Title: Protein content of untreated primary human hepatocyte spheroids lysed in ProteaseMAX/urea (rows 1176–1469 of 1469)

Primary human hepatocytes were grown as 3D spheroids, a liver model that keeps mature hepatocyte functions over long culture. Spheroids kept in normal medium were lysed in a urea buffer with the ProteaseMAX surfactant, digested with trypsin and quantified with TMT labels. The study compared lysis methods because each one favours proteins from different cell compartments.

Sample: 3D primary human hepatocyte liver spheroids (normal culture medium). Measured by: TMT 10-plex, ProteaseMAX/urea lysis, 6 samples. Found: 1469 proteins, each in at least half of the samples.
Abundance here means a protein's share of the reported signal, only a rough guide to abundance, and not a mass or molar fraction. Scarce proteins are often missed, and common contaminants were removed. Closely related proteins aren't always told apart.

* NUDC (Nuclear migration protein nudC) [Q9Y266]; 73 ppm
* TRA2B (Transformer-2 protein homolog beta) [P62995]; 72 ppm
* JAGN1 (Protein jagunal homolog 1) [Q8N5M9]; 72 ppm
* BCL2L13 (Bcl-2-like protein 13) [Q9BXK5]; 71 ppm, found in 3 of 6
* KYAT3 (Kynurenine--oxoglutarate transaminase 3) [Q6YP21]; 71 ppm, found in 3 of 6
* G3BP1 (Ras GTPase-activating protein-binding protein 1) [Q13283]; 71 ppm
* STARD10 (START domain-containing protein 10) [Q9Y365]; 71 ppm
* DDRGK1 (DDRGK domain-containing protein 1) [Q96HY6]; 71 ppm
* PRPF8 (Pre-mRNA-processing-splicing factor 8) [Q6P2Q9]; 70 ppm, found in 3 of 6
* RBM39 (RNA-binding protein 39) [Q14498]; 70 ppm
* UBE2L3 (Ubiquitin-conjugating enzyme E2 L3) [P68036]; 70 ppm, found in 3 of 6
* GLB1 (Beta-galactosidase) [P16278]; 70 ppm
* ABCA6 (ATP-binding cassette sub-family A member 6) [Q8N139]; 70 ppm
* SRI (Sorcin) [P30626]; 70 ppm
* RMDN2 (Regulator of microtubule dynamics protein 2) [Q96LZ7]; 70 ppm
* SCRIB (Protein scribble homolog) [Q14160]; 69 ppm, found in 3 of 6
* HPGD (15-hydroxyprostaglandin dehydrogenase [NAD(+)]) [P15428]; 69 ppm
* CRYAB (Alpha-crystallin B chain) [P02511]; 69 ppm, found in 3 of 6
* ILK (Scaffold protein ILK) [Q13418]; 69 ppm
* COQ9 (Ubiquinone biosynthesis protein COQ9, mitochondrial) [O75208]; 69 ppm
* CARS2 (Probable cysteine--tRNA ligase, mitochondrial) [Q9HA77]; 69 ppm, found in 3 of 6
* MIA3 (Transport and Golgi organization protein 1 homolog) [Q5JRA6]; 69 ppm
* DYSF (Dysferlin) [O75923]; 68 ppm
* ACBD5 (Acyl-CoA-binding domain-containing protein 5) [Q5T8D3]; 68 ppm
* EIF3C (Eukaryotic translation initiation factor 3 subunit C) [Q99613]; 68 ppm, found in 3 of 6
* PHKB (Phosphorylase b kinase regulatory subunit beta) [Q93100]; 68 ppm
* ZYX (Zyxin) [Q15942]; 68 ppm
* STEAP3 (Metalloreductase STEAP3) [Q658P3]; 67 ppm, found in 3 of 6
* BCKDK (Branched-chain alpha-ketoacid dehydrogenase kinase) [O14874]; 67 ppm
* FLII (Protein flightless-1 homolog) [Q13045]; 66 ppm
* RAB32 (Ras-related protein Rab-32) [Q13637]; 66 ppm
* LYPLA1 (Acyl-protein thioesterase 1) [O75608]; 66 ppm
* LMNB1 (Lamin-B1) [P20700]; 66 ppm
* GSS (Glutathione synthetase) [P48637]; 66 ppm
* PRKAR1A (cAMP-dependent protein kinase type I-alpha regulatory subunit) [P10644]; 65 ppm
* PSMA4 (Proteasome subunit alpha type-4) [P25789]; 65 ppm, found in 3 of 6
* AP1M1 (AP-1 complex subunit mu-1) [Q9BXS5]; 65 ppm
* PEF1 (Peflin) [Q9UBV8]; 65 ppm
* COX7C (Cytochrome c oxidase subunit 7C, mitochondrial) [P15954]; 65 ppm
* APOA4 (Apolipoprotein A-IV) [P06727]; 65 ppm
* MVD (Diphosphomevalonate decarboxylase) [P53602]; 64 ppm, found in 3 of 6
* EIF3I (Eukaryotic translation initiation factor 3 subunit I) [Q13347]; 64 ppm
* TNPO1 (Transportin-1) [Q92973]; 64 ppm
* VPS35 (Vacuolar protein sorting-associated protein 35) [Q96QK1]; 64 ppm
* COX6B1 (Cytochrome c oxidase subunit 6B1) [P14854]; 64 ppm, found in 3 of 6
* PCBD1 (Pterin-4-alpha-carbinolamine dehydratase) [P61457]; 63 ppm, found in 3 of 6
* PSMD6 (26S proteasome non-ATPase regulatory subunit 6) [Q15008]; 63 ppm
* LYN (Tyrosine-protein kinase Lyn) [P07948]; 63 ppm, found in 3 of 6
* UGT2B17 (UDP-glucuronosyltransferase 2B17) [O75795]; 62 ppm
* ABCB8 (Mitochondrial potassium channel ATP-binding subunit) [Q9NUT2]; 62 ppm, found in 3 of 6
* EML4 (Echinoderm microtubule-associated protein-like 4) [Q9HC35]; 62 ppm, found in 3 of 6
* ARF5 (ADP-ribosylation factor 5) [P84085]; 61 ppm
* OLA1 (Obg-like ATPase 1) [Q9NTK5]; 61 ppm
* ITGA5 (Integrin alpha-5) [P08648]; 61 ppm
* SNTB1 (Beta-1-syntrophin) [Q13884]; 61 ppm, found in 3 of 6
* SH3BGRL3 (SH3 domain-binding glutamic acid-rich-like protein 3) [Q9H299]; 61 ppm
* RTRAF (RNA transcription, translation and transport factor protein) [Q9Y224]; 61 ppm
* IQGAP1 (Ras GTPase-activating-like protein IQGAP1) [P46940]; 61 ppm, found in 3 of 6
* HP1BP3 (Heterochromatin protein 1-binding protein 3) [Q5SSJ5]; 60 ppm
* GALE (UDP-glucose 4-epimerase) [Q14376]; 59 ppm
* ARSA (Arylsulfatase A) [P15289]; 59 ppm, found in 3 of 6
* PA2G4 (Proliferation-associated protein 2G4) [Q9UQ80]; 59 ppm
* LRPAP1 (Alpha-2-macroglobulin receptor-associated protein) [P30533]; 59 ppm, found in 3 of 6
* TRIM28 (Transcription intermediary factor 1-beta) [Q13263]; 59 ppm, found in 3 of 6
* EIF5B (Eukaryotic translation initiation factor 5B) [O60841]; 58 ppm, found in 3 of 6
* GNB2 (Guanine nucleotide-binding protein G(I)/G(S)/G(T) subunit beta-2) [P62879]; 58 ppm, found in 3 of 6
* F2 (Prothrombin) [P00734]; 58 ppm
* ARF6 (ADP-ribosylation factor 6) [P62330]; 57 ppm
* ME2 (NAD-dependent malic enzyme, mitochondrial) [P23368]; 57 ppm
* PSMD4 (26S proteasome non-ATPase regulatory subunit 4) [P55036]; 57 ppm
* G6PD (Glucose-6-phosphate 1-dehydrogenase) [P11413]; 57 ppm, found in 3 of 6
* RHOB (Rho-related GTP-binding protein RhoB) [P62745]; 57 ppm, found in 3 of 6
* FIS1 (Mitochondrial fission 1 protein) [Q9Y3D6]; 56 ppm
* RBM14 (RNA-binding protein 14) [Q96PK6]; 56 ppm, found in 3 of 6
* HAGH (Hydroxyacylglutathione hydrolase, mitochondrial) [Q16775]; 56 ppm, found in 3 of 6
* GCLC (Glutamate--cysteine ligase catalytic subunit) [P48506]; 56 ppm
* AARS1 (Alanine--tRNA ligase, cytoplasmic) [P49588]; 56 ppm, found in 3 of 6
* EGFR (Epidermal growth factor receptor) [P00533]; 56 ppm
* CAMK2D (Calcium/calmodulin-dependent protein kinase type II subunit delta) [Q13557]; 55 ppm, found in 3 of 6
* SUB1 (Activated RNA polymerase II transcriptional coactivator p15) [P53999]; 55 ppm
* HNRNPAB (Heterogeneous nuclear ribonucleoprotein A/B) [Q99729]; 55 ppm, found in 3 of 6
* TMED1 (Transmembrane emp24 domain-containing protein 1) [Q13445]; 54 ppm
* GLUD2 (Glutamate dehydrogenase 2, mitochondrial) [P49448]; 54 ppm
* MYBBP1A (Myb-binding protein 1A) [Q9BQG0]; 53 ppm
* EPPK1 (Epiplakin) [P58107]; 53 ppm
* SDC4 (Syndecan-4) [P31431]; 53 ppm
* GLRX5 (Glutaredoxin-related protein 5, mitochondrial) [Q86SX6]; 53 ppm
* ABCC2 (ATP-binding cassette sub-family C member 2) [Q92887]; 52 ppm, found in 3 of 6
* NDUFA12 (NADH dehydrogenase [ubiquinone] 1 alpha subcomplex subunit 12) [Q9UI09]; 52 ppm, found in 3 of 6
* HIP1R (Huntingtin-interacting protein 1-related protein) [O75146]; 52 ppm, found in 3 of 6
* ENDOG (Endonuclease G, mitochondrial) [Q14249]; 52 ppm
* SERPINH1 (Serpin H1) [P50454]; 51 ppm
* ARSL (Arylsulfatase L) [P51690]; 51 ppm, found in 3 of 6
* CD151 (CD151 antigen) [P48509]; 51 ppm, found in 3 of 6
* GOLGA2 (Golgin subfamily A member 2) [Q08379]; 50 ppm
* PPP2CB (Serine/threonine-protein phosphatase 2A catalytic subunit beta isoform) [P62714]; 50 ppm
* MGLL (Monoglyceride lipase) [Q99685]; 50 ppm
* EMD (Emerin) [P50402]; 50 ppm
* SRSF7 (Serine/arginine-rich splicing factor 7) [Q16629]; 49 ppm
* ATP6V1B2 (V-type proton ATPase subunit B, brain isoform) [P21281]; 49 ppm
* TOMM22 (Mitochondrial import receptor subunit TOM22 homolog) [Q9NS69]; 49 ppm
* EFHD1 (EF-hand domain-containing protein D1) [Q9BUP0]; 49 ppm
* PACSIN2 (Protein kinase C and casein kinase substrate in neurons protein 2) [Q9UNF0]; 49 ppm, found in 3 of 6
* EIF3E (Eukaryotic translation initiation factor 3 subunit E) [P60228]; 48 ppm, found in 3 of 6
* INF2 (Inverted formin-2) [Q27J81]; 48 ppm
* EIF2S1 (Eukaryotic translation initiation factor 2 subunit 1) [P05198]; 47 ppm, found in 3 of 6
* PPP1CA (Serine/threonine-protein phosphatase PP1-alpha catalytic subunit) [P62136]; 47 ppm, found in 3 of 6
* YBX1 (Y-box-binding protein 1) [P67809]; 47 ppm
* ITPR2 (Inositol 1,4,5-trisphosphate-gated calcium channel ITPR2) [Q14571]; 47 ppm, found in 3 of 6
* MRPS9 (Small ribosomal subunit protein uS9m) [P82933]; 46 ppm
* SNRNP70 (U1 small nuclear ribonucleoprotein 70 kDa) [P08621]; 46 ppm, found in 3 of 6
* SEC24A (Protein transport protein Sec24A) [O95486]; 46 ppm
* UGT1A3 (UDP-glucuronosyltransferase 1A3) [P35503]; 46 ppm
* RPS28 (Small ribosomal subunit protein eS28) [P62857]; 45 ppm, found in 3 of 6
* SPP1 (Osteopontin) [P10451]; 45 ppm, found in 3 of 6
* DAO (D-amino-acid oxidase) [P14920]; 45 ppm, found in 3 of 6
* EIF3G (Eukaryotic translation initiation factor 3 subunit G) [O75821]; 45 ppm
* STX5 (Syntaxin-5) [Q13190]; 45 ppm
* TLK1 (Serine/threonine-protein kinase tousled-like 1) [Q9UKI8]; 45 ppm, found in 3 of 6
* SERPING1 (Plasma protease C1 inhibitor) [P05155]; 45 ppm
* NARS1 (Asparagine--tRNA ligase, cytoplasmic) [O43776]; 45 ppm, found in 3 of 6
* SEC23IP (SEC23-interacting protein) [Q9Y6Y8]; 44 ppm
* SEC11A (Signal peptidase complex catalytic subunit SEC11A) [P67812]; 44 ppm, found in 3 of 6
* TXNDC12 (Thioredoxin domain-containing protein 12) [O95881]; 44 ppm, found in 3 of 6
* ALDOC (Fructose-bisphosphate aldolase C) [P09972]; 44 ppm
* HLA-C (HLA class I histocompatibility antigen, C alpha chain) [P10321]; 44 ppm, found in 3 of 6
* DIABLO (Diablo IAP-binding mitochondrial protein) [Q9NR28]; 44 ppm, found in 3 of 6
* GLS2 (Glutaminase liver isoform, mitochondrial) [Q9UI32]; 43 ppm
* GNAS (Guanine nucleotide-binding protein G(s) subunit alpha isoforms XLas) [Q5JWF2]; 43 ppm, found in 3 of 6
* ACOT4 (Peroxisomal succinyl-coenzyme A thioesterase) [Q8N9L9]; 43 ppm, found in 3 of 6
* ADH1A (Alcohol dehydrogenase 1A) [P07327]; 42 ppm, found in 3 of 6
* SARS2 (Serine--tRNA ligase, mitochondrial) [Q9NP81]; 42 ppm
* THBS1 (Thrombospondin-1) [P07996]; 42 ppm, found in 3 of 6
* ANP32B (Acidic leucine-rich nuclear phosphoprotein 32 family member B) [Q92688]; 42 ppm, found in 3 of 6
* EIF3F (Eukaryotic translation initiation factor 3 subunit F) [O00303]; 42 ppm
* LONP2 (Lon protease homolog 2, peroxisomal) [Q86WA8]; 42 ppm, found in 3 of 6
* DNAJB1 (DnaJ homolog subfamily B member 1) [P25685]; 42 ppm, found in 3 of 6
* SNRPA (U1 small nuclear ribonucleoprotein A) [P09012]; 42 ppm, found in 3 of 6
* CISD3 (CDGSH iron-sulfur domain-containing protein 3, mitochondrial) [P0C7P0]; 42 ppm, found in 3 of 6
* SFN (14-3-3 protein sigma) [P31947]; 41 ppm
* CROT (Peroxisomal carnitine O-octanoyltransferase) [Q9UKG9]; 41 ppm, found in 3 of 6
* CAPNS1 (Calpain small subunit 1) [P04632]; 41 ppm
* MAT2B (Methionine adenosyltransferase 2 subunit beta) [Q9NZL9]; 41 ppm, found in 3 of 6
* PICALM (Phosphatidylinositol-binding clathrin assembly protein) [Q13492]; 41 ppm
* A2M (Alpha-2-macroglobulin) [P01023]; 41 ppm
* SEC23B (Protein transport protein Sec23B) [Q15437]; 41 ppm
* RBMX (RNA-binding motif protein, X chromosome) [P38159]; 40 ppm
* GPT (Alanine aminotransferase 1) [P24298]; 39 ppm
* ARL1 (ADP-ribosylation factor-like protein 1) [P40616]; 39 ppm, found in 3 of 6
* MSMO1 (Methylsterol monooxygenase 1) [Q15800]; 39 ppm, found in 3 of 6
* UBE2N (Ubiquitin-conjugating enzyme E2 N) [P61088]; 39 ppm, found in 3 of 6
* EIF4A3 (Eukaryotic initiation factor 4A-III) [P38919]; 39 ppm
* EARS2 (Nondiscriminating glutamyl-tRNA synthetase EARS2, mitochondrial) [Q5JPH6]; 39 ppm
* M6PR (Cation-dependent mannose-6-phosphate receptor) [P20645]; 39 ppm, found in 3 of 6
* AHSG (Alpha-2-HS-glycoprotein) [P02765]; 39 ppm, found in 3 of 6
* HLA-B (HLA class I histocompatibility antigen, B alpha chain) [P01889]; 39 ppm
* CRK (Adapter molecule crk) [P46108]; 38 ppm, found in 3 of 6
* F10 (Coagulation factor X) [P00742]; 38 ppm
* ERAP1 (Endoplasmic reticulum aminopeptidase 1) [Q9NZ08]; 38 ppm, found in 3 of 6
* CORO1A (Coronin-1A) [P31146]; 38 ppm
* PYGB (Glycogen phosphorylase, brain form) [P11216]; 38 ppm
* NAT8 (N-acetyltransferase 8) [Q9UHE5]; 38 ppm, found in 3 of 6
* LMNB2 (Lamin-B2) [Q03252]; 37 ppm
* EIF3K (Eukaryotic translation initiation factor 3 subunit K) [Q9UBQ5]; 37 ppm, found in 3 of 6
* TIMM21 (Mitochondrial import inner membrane translocase subunit Tim21) [Q9BVV7]; 36 ppm, found in 3 of 6
* MARS2 (Methionine--tRNA ligase, mitochondrial) [Q96GW9]; 36 ppm, found in 3 of 6
* SNRPD3 (Small nuclear ribonucleoprotein Sm D3) [P62318]; 36 ppm, found in 3 of 6
* ITIH4 (Inter-alpha-trypsin inhibitor heavy chain H4) [Q14624]; 36 ppm, found in 3 of 6
* TXNRD1 (Thioredoxin reductase 1, cytoplasmic) [Q16881]; 35 ppm
* SDR39U1 (Epimerase family protein SDR39U1) [Q9NRG7]; 35 ppm, found in 3 of 6
* RAB5A (Ras-related protein Rab-5A) [P20339]; 35 ppm, found in 3 of 6
* KRT87P (Putative keratin-87 protein) [A6NCN2]; 35 ppm
* CYP2C19 (Cytochrome P450 2C19) [P33261]; 34 ppm, found in 3 of 6
* NPC2 (NPC intracellular cholesterol transporter 2) [P61916]; 34 ppm, found in 3 of 6
* SORBS1 (Sorbin and SH3 domain-containing protein 1) [Q9BX66]; 34 ppm
* PEX14 (Peroxisomal membrane protein PEX14) [O75381]; 34 ppm, found in 3 of 6
* HNRNPUL2 (Heterogeneous nuclear ribonucleoprotein U-like protein 2) [Q1KMD3]; 33 ppm, found in 3 of 6
* PSAT1 (Phosphoserine aminotransferase) [Q9Y617]; 33 ppm, found in 3 of 6
* BCS1L (Mitochondrial chaperone BCS1) [Q9Y276]; 33 ppm
* ARL8A (ADP-ribosylation factor-like protein 8A) [Q96BM9]; 33 ppm, found in 3 of 6
* S100A9 (Protein S100-A9) [P06702]; 33 ppm, found in 3 of 6
* DNM1L (Dynamin-1-like protein) [O00429]; 33 ppm
* ATAD3B (ATPase family AAA domain-containing protein 3B) [Q5T9A4]; 33 ppm, found in 3 of 6
* RALY (RNA-binding protein Raly) [Q9UKM9]; 33 ppm, found in 3 of 6
* EIF4G2 (Eukaryotic translation initiation factor 4 gamma 2) [P78344]; 33 ppm, found in 3 of 6
* TK2 (Thymidine kinase 2, mitochondrial) [O00142]; 33 ppm, found in 3 of 6
* MTX1 (Metaxin-1) [Q13505]; 32 ppm
* ABHD6 (Monoacylglycerol lipase ABHD6) [Q9BV23]; 31 ppm, found in 3 of 6
* MRPL37 (Large ribosomal subunit protein mL37) [Q9BZE1]; 31 ppm
* ATP1A2 (Sodium/potassium-transporting ATPase subunit alpha-2) [P50993]; 31 ppm, found in 3 of 6
* F11R (Junctional adhesion molecule A) [Q9Y624]; 31 ppm, found in 3 of 6
* TM7SF2 (Delta(14)-sterol reductase TM7SF2) [O76062]; 30 ppm, found in 3 of 6
* EMC1 (ER membrane protein complex subunit 1) [Q8N766]; 30 ppm
* SELENOO (Protein adenylyltransferase SelO, mitochondrial) [Q9BVL4]; 30 ppm
* GAMT (Guanidinoacetate N-methyltransferase) [Q14353]; 30 ppm
* CYP2C18 (Cytochrome P450 2C18) [P33260]; 29 ppm, found in 3 of 6
* GNB4 (Guanine nucleotide-binding protein subunit beta-4) [Q9HAV0]; 29 ppm, found in 3 of 6
* ECSIT (Evolutionarily conserved signaling intermediate in Toll pathway, mitochondrial) [Q9BQ95]; 29 ppm
* LDHB (L-lactate dehydrogenase B chain) [P07195]; 29 ppm, found in 3 of 6
* GNA13 (Guanine nucleotide-binding protein subunit alpha-13) [Q14344]; 29 ppm
* ACTN3 (Alpha-actinin-3) [Q08043]; 28 ppm, found in 3 of 6
* ACACA (Acetyl-CoA carboxylase 1) [Q13085]; 28 ppm
* PSMD5 (26S proteasome non-ATPase regulatory subunit 5) [Q16401]; 27 ppm, found in 3 of 6
* LYZ (Lysozyme C) [P61626]; 27 ppm, found in 3 of 6
* SEC24B (Protein transport protein Sec24B) [O95487]; 27 ppm, found in 3 of 6
* LARS1 (Leucine--tRNA ligase, cytoplasmic) [Q9P2J5]; 27 ppm
* AUP1 (Lipid droplet-regulating VLDL assembly factor AUP1) [Q9Y679]; 27 ppm, found in 3 of 6
* SUN2 (SUN domain-containing protein 2) [Q9UH99]; 26 ppm, found in 3 of 6
* AGPAT3 (1-acyl-sn-glycerol-3-phosphate acyltransferase gamma) [Q9NRZ7]; 26 ppm, found in 3 of 6
* RAP1A (Ras-related protein Rap-1A) [P62834]; 26 ppm, found in 3 of 6
* HRG (Histidine-rich glycoprotein) [P04196]; 25 ppm
* HEXB (Beta-hexosaminidase subunit beta) [P07686]; 25 ppm, found in 3 of 6
* RSL1D1 (Ribosomal L1 domain-containing protein 1) [O76021]; 24 ppm, found in 3 of 6
* PRKCA (Protein kinase C alpha type) [P17252]; 24 ppm, found in 3 of 6
* ABLIM3 (Actin-binding LIM protein 3) [O94929]; 24 ppm, found in 3 of 6
* G6PC1 (Glucose-6-phosphatase catalytic subunit 1) [P35575]; 24 ppm
* FAF2 (FAS-associated factor 2) [Q96CS3]; 24 ppm, found in 3 of 6
* SHTN1 (Shootin-1) [A0MZ66]; 24 ppm, found in 3 of 6
* ABCB11 (Bile salt export pump) [O95342]; 23 ppm, found in 3 of 6
* MICOS13 (MICOS complex subunit MIC13) [Q5XKP0]; 23 ppm, found in 3 of 6
* HNRNPDL (Heterogeneous nuclear ribonucleoprotein D-like) [O14979]; 23 ppm, found in 3 of 6
* LARP4 (La-related protein 4) [Q71RC2]; 23 ppm
* APOOL (MICOS complex subunit MIC27) [Q6UXV4]; 23 ppm, found in 3 of 6
* SKP1 (S-phase kinase-associated protein 1) [P63208]; 23 ppm, found in 3 of 6
* FKBP2 (Peptidyl-prolyl cis-trans isomerase FKBP2) [P26885]; 22 ppm, found in 3 of 6
* POTEF (POTE ankyrin domain family member F) [A5A3E0]; 21 ppm, found in 3 of 6
* ELOC (Elongin-C) [Q15369]; 21 ppm, found in 3 of 6
* SNRNP200 (U5 small nuclear ribonucleoprotein 200 kDa helicase) [O75643]; 21 ppm, found in 3 of 6
* AIMP2 (Aminoacyl tRNA synthase complex-interacting multifunctional protein 2) [Q13155]; 21 ppm, found in 3 of 6
* NMT1 (Glycylpeptide N-tetradecanoyltransferase 1) [P30419]; 21 ppm, found in 3 of 6
* NDUFC2 (NADH dehydrogenase [ubiquinone] 1 subunit C2) [O95298]; 20 ppm, found in 3 of 6
* NLN (Neurolysin, mitochondrial) [Q9BYT8]; 20 ppm, found in 3 of 6
* CTTN (Src substrate cortactin) [Q14247]; 20 ppm, found in 3 of 6
* U2AF1 (Splicing factor U2AF 35 kDa subunit) [Q01081]; 19 ppm, found in 3 of 6
* SLC27A4 (Long-chain fatty acid transport protein 4) [Q6P1M0]; 19 ppm, found in 3 of 6
* SERBP1 (SERPINE1 mRNA-binding protein 1) [Q8NC51]; 19 ppm, found in 3 of 6
* KTN1 (Kinectin) [Q86UP2]; 19 ppm, found in 3 of 6
* GNAI3 (Guanine nucleotide-binding protein G(i) subunit alpha-3) [P08754]; 19 ppm, found in 3 of 6
* NTPCR (Cancer-related nucleoside-triphosphatase) [Q9BSD7]; 18 ppm, found in 3 of 6
* TRMT10C (tRNA methyltransferase 10 homolog C) [Q7L0Y3]; 18 ppm, found in 3 of 6
* SERPINC1 (Antithrombin-III) [P01008]; 18 ppm, found in 3 of 6
* GLOD4 (Glyoxalase domain-containing protein 4) [Q9HC38]; 18 ppm, found in 3 of 6
* TFRC (Transferrin receptor protein 1) [P02786]; 18 ppm, found in 3 of 6
* THNSL1 (Threonine synthase-like 1) [Q8IYQ7]; 18 ppm, found in 3 of 6
* USP14 (Ubiquitin carboxyl-terminal hydrolase 14) [P54578]; 18 ppm, found in 3 of 6
* CLPB (Mitochondrial disaggregase) [Q9H078]; 18 ppm, found in 3 of 6
* TTN (Titin) [Q8WZ42]; 18 ppm, found in 3 of 6
* CPNE4 (Copine-4) [Q96A23]; 17 ppm, found in 3 of 6
* C9 (Complement component C9) [P02748]; 17 ppm, found in 3 of 6
* RAB27A (Ras-related protein Rab-27A) [P51159]; 17 ppm, found in 3 of 6
* CAPZA2 (F-actin-capping protein subunit alpha-2) [P47755]; 16 ppm, found in 3 of 6
* SLC3A2 (Amino acid transporter heavy chain SLC3A2) [P08195]; 16 ppm, found in 3 of 6
* SP100 (Nuclear autoantigen Sp-100) [P23497]; 16 ppm, found in 3 of 6
* ACSL4 (Long-chain-fatty-acid--CoA ligase 4) [O60488]; 16 ppm, found in 3 of 6
* COX7A2L (Cytochrome c oxidase subunit 7A2-like, mitochondrial) [O14548]; 15 ppm, found in 3 of 6
* APEX1 (DNA repair nuclease/redox regulator APEX1) [P27695]; 15 ppm, found in 3 of 6
* EHD1 (EH domain-containing protein 1) [Q9H4M9]; 15 ppm, found in 3 of 6
* TUBA3D (Tubulin alpha-3D chain) [P0DPH8]; 15 ppm, found in 3 of 6
* ATAD1 (Outer mitochondrial transmembrane helix translocase) [Q8NBU5]; 15 ppm, found in 3 of 6
* SULT1B1 (Sulfotransferase 1B1) [O43704]; 14 ppm, found in 3 of 6
* FUBP3 (Far upstream element-binding protein 3) [Q96I24]; 13 ppm, found in 3 of 6
* AUH (Methylglutaconyl-CoA hydratase, mitochondrial) [Q13825]; 13 ppm, found in 3 of 6
* HSPA4L (Heat shock 70 kDa protein 4L) [O95757]; 13 ppm, found in 3 of 6
* RUVBL1 (RuvB-like 1) [Q9Y265]; 13 ppm, found in 3 of 6
* SFXN3 (Sideroflexin-3) [Q9BWM7]; 13 ppm, found in 3 of 6
* ALDH1A2 (Retinal dehydrogenase 2) [O94788]; 13 ppm, found in 3 of 6
* RCC1 (Regulator of chromosome condensation) [P18754]; 13 ppm, found in 3 of 6
* ATL2 (Atlastin-2) [Q8NHH9]; 12 ppm, found in 3 of 6
* API5 (Apoptosis inhibitor 5) [Q9BZZ5]; 12 ppm, found in 3 of 6
* FAAH (Fatty-acid amide hydrolase 1) [O00519]; 11 ppm, found in 3 of 6
* LRRFIP1 (Leucine-rich repeat flightless-interacting protein 1) [Q32MZ4]; 11 ppm
* HNRNPH3 (Heterogeneous nuclear ribonucleoprotein H3) [P31942]; 11 ppm, found in 3 of 6
* GNPAT (Dihydroxyacetone phosphate acyltransferase) [O15228]; 11 ppm, found in 3 of 6
* LAMTOR1 (Ragulator complex protein LAMTOR1) [Q6IAA8]; 11 ppm, found in 3 of 6
* ACSL6 (Long-chain-fatty-acid--CoA ligase 6) [Q9UKU0]; 11 ppm, found in 3 of 6
* MAN1A1 (Mannosyl-oligosaccharide 1,2-alpha-mannosidase IA) [P33908]; 11 ppm, found in 3 of 6
* SCFD1 (Sec1 family domain-containing protein 1) [Q8WVM8]; 10 ppm, found in 3 of 6
* GRN (Progranulin) [P28799]; 9.7 ppm, found in 3 of 6
* MAP2K1 (Dual specificity mitogen-activated protein kinase kinase 1) [Q02750]; 9.6 ppm, found in 3 of 6
* HBA1 (Hemoglobin subunit alpha) [P69905]; 9.6 ppm, found in 3 of 6
* ATP6V1A (V-type proton ATPase catalytic subunit A) [P38606]; 9.4 ppm, found in 3 of 6
* AMBP (Protein AMBP) [P02760]; 9.2 ppm, found in 3 of 6
* MTIF2 (Translation initiation factor IF-2, mitochondrial) [P46199]; 9.2 ppm, found in 3 of 6
* PSMB6 (Proteasome subunit beta type-6) [P28072]; 9.2 ppm, found in 3 of 6
* NDUFA2 (NADH dehydrogenase [ubiquinone] 1 alpha subcomplex subunit 2) [O43678]; 8.6 ppm, found in 3 of 6
* AGT (Angiotensinogen) [P01019]; 8.5 ppm, found in 3 of 6
* GOLT1B (Vesicle transport protein GOT1B) [Q9Y3E0]; 8.5 ppm, found in 3 of 6
* EFTUD2 (116 kDa U5 small nuclear ribonucleoprotein component) [Q15029]; 8.2 ppm, found in 3 of 6
* PALLD (Palladin) [Q8WX93]; 7.9 ppm, found in 3 of 6
* LCP1 (Plastin-2) [P13796]; 7.6 ppm, found in 3 of 6
* STXBP3 (Syntaxin-binding protein 3) [O00186]; 7.4 ppm, found in 3 of 6
* MTARC1 (Mitochondrial amidoxime-reducing component 1) [Q5VT66]; 5.5 ppm, found in 3 of 6
* EEA1 (Early endosome antigen 1) [Q15075]; 5.1 ppm, found in 3 of 6
* CAD (Multifunctional protein CAD) [P27708]; 4.4 ppm, found in 3 of 6